Proteins of domestic pig liver microsomes prepared by filter-aided digestion (rows 1–198 of 1590)

Liver tissue from domestic pigs was homogenised and a microsomal fraction, which is rich in endoplasmic reticulum membranes carrying drug-metabolising enzymes such as cytochrome P450s, was isolated by differential centrifugation. The proteins were solubilised with sodium deoxycholate and digested with Lys-C and trypsin on a 10 kDa filter (filter-aided sample preparation, FASP), then analysed by label-free LC-MS/MS. The study compares this digestion route with a gel-aided alternative for measuring proteins involved in drug absorption, distribution, metabolism and excretion.

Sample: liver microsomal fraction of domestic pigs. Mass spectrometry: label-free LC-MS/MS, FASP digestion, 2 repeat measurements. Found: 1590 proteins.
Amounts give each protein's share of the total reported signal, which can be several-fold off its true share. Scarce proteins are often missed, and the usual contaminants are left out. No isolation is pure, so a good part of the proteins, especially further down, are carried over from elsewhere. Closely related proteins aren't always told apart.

Carbamoyl-phosphate synthase 1 (CPS1): 6.5%; Epoxide hydrolase 1 (EPHX1): 2.9%; Glutamate dehydrogenase 1, mitochondrial (GLUD1): 2.9%; Actin, cytoplasmic 1 (ACTB): 2.4%; Aldehyde dehydrogenase 1 family member A1 (ALDH1A1): 2%; Hemoglobin subunit beta (HBB): 2%; 60 kDa heat shock protein, mitochondrial (HSPD1): 1.9%; Alcohol dehydrogenase 1C (class I), gamma polypeptide (LOC100512795): 1.8%; 10-formyltetrahydrofolate dehydrogenase (ALDH1L1): 1.8%; Acyl-CoA dehydrogenase short/branched chain (ACADSB): 1.6%.
Catalase (CAT): 1.4%; Clathrin heavy chain (CLTC): 1.3%; Aldehyde dehydrogenase, mitochondrial (ALDH2): 1.2%; Betaine--homocysteine S-methyltransferase 1 (BHMT): 1.1%; Liver carboxylesterase (Q29550): 1.1%; Carboxylic ester hydrolase (CES1): 0.97%; ATP synthase subunit beta (ATP5F1B): 0.83%; Transitional endoplasmic reticulum ATPase (VCP): 0.67%; UTP--glucose-1-phosphate uridylyltransferase (UGP2): 0.66%; Enoyl-CoA hydratase, mitochondrial (ECHS1): 0.63%.
Long-chain-fatty-acid--CoA ligase 1 (ACSL1): 0.6%; Elongation factor 1-alpha 1 (EEF1A1): 0.57%; Ribosomal protein S5 (RPS5): 0.56%; Fatty acid synthase (FASN): 0.55%; Protein disulfide-isomerase (PDIA3): 0.54%; Formimidoyltransferase-cyclodeaminase (FTCD): 0.53%; Tubulin alpha-1B chain (TUBA1B/TUBA1A): 0.51%; Hydroxysteroid 17-beta dehydrogenase 6 (HSD17B6): 0.51%; 2,4-dienoyl-CoA reductase 1 (DECR1): 0.51%; Solute carrier family 27 member 5 (SLC27A5): 0.5%.
Argininosuccinate synthase 1 (ASS1): 0.49%; Histone H4 (P62802): 0.49%; 17-beta-hydroxysteroid dehydrogenase 13 (HSD17B13): 0.49%; Fructose-1,6-bisphosphatase 1 (FBP1): 0.48%; Tubulin alpha chain (TUBA1C): 0.48%; Vitamin D(3) 25-hydroxylase (CYP2D25): 0.46%; Tubulin alpha chain (LOC100158003): 0.46%; Cytochrome P450 2E1 (CYP2E1): 0.45%; Hemoglobin subunit alpha (HBA): 0.44%; ATP synthase F(1) complex subunit alpha, mitochondrial (ATP5F1A): 0.44%.
Alpha-2-macroglobulin (A2M): 0.44%; Small ribosomal subunit protein uS3 (RPS3): 0.43%; 60S ribosomal protein L3 (RPL3): 0.41%; 3-ketoacyl-CoA thiolase, mitochondrial (ACAA2): 0.41%; Tubulin beta chain (TUBB): 0.41%; Sorbitol dehydrogenase (SORD): 0.39%; Trifunctional enzyme subunit alpha, mitochondrial (HADHA): 0.38%; Propionyl-CoA carboxylase alpha subunit (PCCA): 0.38%; Endoplasmic reticulum chaperone BiP (HSPA5): 0.37%; Propionyl-CoA carboxylase beta chain, mitochondrial (PCCB): 0.37%.
Albumin (ALB): 0.36%; Endoplasmin (HSP90B1): 0.36%; 2-oxoglutarate dehydrogenase, mitochondrial isoform 1 (OGDH): 0.35%; Regucalcin (RGN): 0.34%; Aldehyde oxidase (AOX1): 0.34%; Enoyl-CoA hydratase and 3-hydroxyacyl CoA dehydrogenase (EHHADH): 0.34%; Tubulin beta chain (TUBB4B): 0.33%; Protein disulfide-isomerase (P4HB): 0.33%; Dihydrolipoamide acetyltransferase component of pyruvate dehydrogenase complex (DBT): 0.32%; Spectrin beta chain (SPTBN1): 0.31%.
Alanine--glyoxylate aminotransferase 2, mitochondrial (AGXT2): 0.31%; Heat shock protein beta-1 (HSPB1): 0.3%; Hydroxysteroid 17-beta dehydrogenase 10 (HSD17B10): 0.29%; Methyltransferase like 7B (METTL7B): 0.29%; Small ribosomal subunit protein uS2 (RPSA): 0.29%; Large ribosomal subunit protein uL10 (RPLP0): 0.29%; 60S acidic ribosomal protein P2 (RPLP2): 0.28%; Cytochrome b5 (CYB5A): 0.28%; Uncharacterized protein (CCT6A): 0.28%; Arginase-1 (ARG1): 0.28%.
Acetyl-CoA acyltransferase 1 (ACAA1): 0.27%; 4-trimethylaminobutyraldehyde dehydrogenase (ALDH9A1): 0.27%; Fructose-bisphosphate aldolase (ALDOB): 0.26%; Uncharacterized protein (RPS2): 0.25%; Fatty acid-binding protein, liver (FABP1): 0.25%; Aldo-keto reductase family 1 member C1 (AKR1C1): 0.25%; Tubulin beta chain (LOC100624785): 0.25%; S-adenosylmethionine synthase (MAT1A): 0.24%; T-complex protein 1 subunit alpha (TCP1): 0.24%; Glyceraldehyde-3-phosphate dehydrogenase (GAPDH): 0.24%.
Glycine amidinotransferase, mitochondrial (GATM): 0.24%; Alcohol dehydrogenase 4 (ADH4): 0.23%; Spectrin alpha, non-erythrocytic 1 (SPTAN1): 0.23%; Phosphoenolpyruvate carboxykinase 2 (PCK2): 0.23%; Tubulin alpha chain (TUBA4A): 0.23%; Small ribosomal subunit protein RACK1 (RACK1): 0.22%; Tyrosine 3-monooxygenase/tryptophan 5-monooxygenase activation protein epsilon (YWHAE): 0.22%; Large ribosomal subunit protein eL18 (RPL18): 0.22%; Peroxisomal multifunctional enzyme type 2 (HSD17B4): 0.22%; Estradiol 17-beta-dehydrogenase 2 (HSD17B2): 0.21%.
UDP-glucose 6-dehydrogenase (UGDH): 0.21%; 40S ribosomal protein S4 (RPS4X): 0.21%; Apolipoprotein E (APOE): 0.21%; T-complex protein 1 subunit gamma (CCT3): 0.21%; Serine--pyruvate aminotransferase (AGXT): 0.21%; Heat shock cognate 71 kDa protein (HSPA8): 0.21%; Heat shock protein HSP 90-alpha (HSP90AA1): 0.2%; Dihydrolipoyllysine-residue succinyltransferase component of 2-oxoglutarate dehydrogenase complex, mitochondrial (DLST): 0.2%; Aldehyde dehydrogenase 7 family member A1 (ALDH7A1): 0.2%; unspecific monooxygenase (CYP2C36): 0.2%.
60S ribosomal protein L4 (RPL4): 0.19%; 40S ribosomal protein S8 (RPS8): 0.19%; Serine hydroxymethyltransferase (SHMT1): 0.19%; Betaine homocysteine methyltransferase-2 (bhmt-2): 0.19%; Chaperonin containing TCP1, subunit 2 (Beta) (CCT2): 0.19%; Uncharacterized protein (PEBP1): 0.19%; Fumarate hydratase, mitochondrial (FH): 0.19%; Isocitrate dehydrogenase [NADP], mitochondrial (IDH2): 0.18%; Small ribosomal subunit protein uS15 (RPS13): 0.18%; Annexin (ANXA6): 0.18%.
Catechol O-methyltransferase (COMT): 0.18%; 60S ribosomal protein L9 (RPL9): 0.18%; Sulfotransferase (SULT2A1): 0.18%; Microsomal triglyceride transfer protein large subunit (MTTP): 0.17%; Alpha-1,4 glucan phosphorylase (PYGL): 0.17%; 40S ribosomal protein S3a (RPS3A): 0.17%; Large ribosomal subunit protein eL14 (RPL14): 0.17%; 40S ribosomal protein S24 (RPS24): 0.17%; Hydroxyacid oxidase 1 (HAO1): 0.17%; Mitochondrial amidoxime reducing component 2 (MARC2): 0.16%.
Large ribosomal subunit protein uL1 (RPL10A): 0.16%; Heat shock protein HSP 90-beta (HSP90AB1): 0.16%; Cytosol aminopeptidase (LAP3): 0.16%; Interferon induced protein 44 like (IFI44L): 0.16%; Apolipoprotein A-I (APOA1): 0.16%; Collagen type VI alpha 3 chain (COL6A3): 0.16%; Chaperonin containing TCP1 subunit 8 (CCT8): 0.16%; Beta-ureidopropionase 1 (UPB1): 0.15%; Cytochorme P450 2A19 (CYP2A19): 0.15%; Cytochrome P450 2C49 precursor (CYP2C49): 0.15%.
Uncharacterized protein (RPL12): 0.15%; Thioredoxin-dependent peroxide reductase, mitochondrial (PRDX3): 0.15%; L-lactate dehydrogenase B chain (LDHB): 0.15%; Pyruvate dehydrogenase E1 component subunit beta, mitochondrial (PDHB): 0.15%; Succinate--CoA ligase [GDP-forming] subunit beta, mitochondrial (SUCLG2): 0.15%; Radixin (RDX): 0.15%; ADP-ribosylation factor 4 (ARF4): 0.15%; Proteasome subunit alpha type (PSMA5): 0.15%; Apolipoprotein B-100 (APOB): 0.15%; Acyl-CoA synthetase medium-chain family member 4 (ACSM4): 0.14%.
Aldehyde dehydrogenase 8 family member A1 (ALDH8A1): 0.14%; 3 beta-hydroxysteroid dehydrogenase/Delta 5-->4-isomerase (HSD3B): 0.14%; ADP-ribosylation factor 1 (ARF1): 0.14%; Glutathione S-transferase mu 2 (LOC110260348): 0.14%; Large ribosomal subunit protein eL21 (RPL21): 0.14%; Medium-chain specific acyl-CoA dehydrogenase, mitochondrial (ACADM): 0.14%; Calreticulin (CALR): 0.14%; Ornithine transcarbamylase, mitochondrial (OTC): 0.14%; Proteasome subunit alpha type (PSMA4): 0.14%; Homogentisate 1,2-dioxygenase (HGD): 0.14%.
Moesin (MSN): 0.14%; Alpha-aminoadipic semialdehyde synthase, mitochondrial (AASS): 0.14%; Glutathione S-transferase (LOC100526118): 0.13%; 2-oxoisovalerate dehydrogenase subunit beta, mitochondrial (BCKDHB): 0.13%; Small ribosomal subunit protein eS12 (RPS12): 0.13%; Small ribosomal subunit protein eS19 (RPS19): 0.13%; Small ribosomal subunit protein eS17 (RPS17): 0.13%; Ig mu chain C region (A0A287ALC1): 0.13%; Isovaleryl-CoA dehydrogenase, mitochondrial (IVD): 0.13%; Protein disulfide isomerase P5 (pdi-p5): 0.13%.
Heterogeneous nuclear ribonucleoprotein R tv2 (HNRNPR): 0.13%; Eukaryotic translation elongation factor 2 (EEF2): 0.13%; Acyl-coenzyme A oxidase (ACOX1): 0.13%; T-complex protein 1 subunit delta (CCT4): 0.13%; Tubulin alpha chain (TUBA8): 0.13%; 60S ribosomal protein L30 (RPL30): 0.13%; Malate dehydrogenase, mitochondrial (MDH2): 0.13%; 40S ribosomal protein S7 (RPS7): 0.13%; Methylenetetrahydrofolate dehydrogenase (NADP+ dependent) 1 (MTHFD1): 0.12%; Chaperonin containing TCP1, subunit 7 (Eta) (CCT7): 0.12%.
Triokinase/FMN cyclase (TKFC): 0.12%; Heterogeneous nuclear ribonucleoprotein A2/B1 (HNRNPA2B1): 0.12%; Acetyltransferase component of pyruvate dehydrogenase complex (DLAT): 0.12%; Synaptotagmin binding cytoplasmic RNA interacting protein (SYNCRIP): 0.12%; Proteasome subunit alpha type (PSMA7): 0.12%; Keratin, type II cytoskeletal 8 (KRT8): 0.12%; Electron transfer flavoprotein subunit alpha, mitochondrial (ETFA): 0.12%; 60S ribosomal protein L7 (RPL7): 0.11%; 4-hydroxyphenylpyruvate dioxygenase (HPD): 0.11%; Interferon-induced GTP-binding protein Mx1 (MX1): 0.11%.
Sulfurtransferase (TST): 0.11%; 3-hydroxybutyrate dehydrogenase 1 (BDH1): 0.11%; Peroxiredoxin-6 (PRDX6): 0.11%; Enolase 1 (ENO1): 0.11%; Fibrinogen beta chain (FGB): 0.11%; Terpene cyclase/mutase family member (LSS): 0.1%; Amine oxidase [flavin-containing] B (MAOB): 0.1%; Small ribosomal subunit protein eS28 (RPS28): 0.1%; ATP synthase subunit d, mitochondrial (ATP5PD): 0.1%; Proteasome subunit beta type (PSMB1): 0.1%.
IQ motif containing GTPase activating protein 2 (IQGAP2): 0.099%; Heat shock protein family A (Hsp70) member 9 (HSPA9): 0.099%; Ribosome binding protein 1 (RRBP1): 0.098%; Uncharacterized protein (YWHAG): 0.097%; Small ribosomal subunit protein uS9 (RPS16): 0.097%; 40S ribosomal protein S11 (RPS11): 0.096%; Flavin-containing monooxygenase 1 (FMO1): 0.096%; Protein disulfide-isomerase (PDIA4): 0.095%.

Among the most abundant entries are endoplasmic reticulum drug-metabolising enzymes such as microsomal epoxide hydrolase, carboxylesterases and cytochromes P450 2E1 and 2D25, alongside hepatocyte enzymes of the urea cycle (carbamoyl-phosphate synthase 1, argininosuccinate synthase) and fatty acid oxidation. The prominence of mitochondrial proteins such as carbamoyl-phosphate synthase 1, glutamate dehydrogenase and ATP synthase shows that this fraction is crude and carries over mitochondria. Haemoglobin chains come from blood retained in the liver tissue. Values are each protein's share of the total measured intensity, not absolute amounts.